CD151, CD151 antigen, Bos taurus [Q3ZBH3]

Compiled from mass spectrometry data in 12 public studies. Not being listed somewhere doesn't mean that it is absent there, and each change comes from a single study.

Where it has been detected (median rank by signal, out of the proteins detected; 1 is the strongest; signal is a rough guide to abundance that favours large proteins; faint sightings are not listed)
granulosa cells [#850 of 4100 (1 study)]
cumulus cells [#700 of 2100 (1 study)]
anterior pituitary [#1400 of 3800 (1 study)]
rumen epithelium [#1400 of 3000 (1 study)]
testis [#1800 of 4400 (1 study)]
kidney [#2200 of 5200 (1 study)]
arcuate nucleus [#2600 of 4300 (1 study)]
myoblasts [#3300 of 4800 (1 study)]

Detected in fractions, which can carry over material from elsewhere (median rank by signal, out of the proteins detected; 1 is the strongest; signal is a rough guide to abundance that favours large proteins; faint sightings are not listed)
lens cortex, insoluble fraction [#340 of 1200 (1 study)]
seminal plasma, extracellular vesicles [#450 of 1800 (1 study)]
uterine fluid, extracellular vesicles [#590 of 2100 (1 study)]
rod outer segments, membranes [#720 of 2900 (1 study)]

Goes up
conventional differentiation medium vs undifferentiated myoblasts in myoblast medium [primary bovine myoblast lines derived from skeletal muscle and expanded in culture]: 1.8x (n=2)

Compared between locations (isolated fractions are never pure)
outer cortex region 2 vs inner cortex [insoluble fraction of lens cortex fiber cells from bovine lenses]: 4.1x higher (n=4)